Title: oxcA (Probable oxalyl-CoA decarboxylase OxcA), Mycobacterium tuberculosis

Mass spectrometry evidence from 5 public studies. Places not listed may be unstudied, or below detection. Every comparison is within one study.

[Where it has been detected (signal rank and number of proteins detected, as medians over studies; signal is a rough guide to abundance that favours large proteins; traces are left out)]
- cultured cells: rank 1300 of 2100 (3 studies, 720 to 1600)

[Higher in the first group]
- DETA/NO (20 h) vs untreated — Mycobacterium tuberculosis H37Rv cultured in Middlebrook 7H9 broth — 14× (n=3)

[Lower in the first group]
- acid stress pH 4.5 vs pH 6.5 — cell lysate of Mycobacterium tuberculosis clinical isolate S169 cultures — 1.6× (n=3)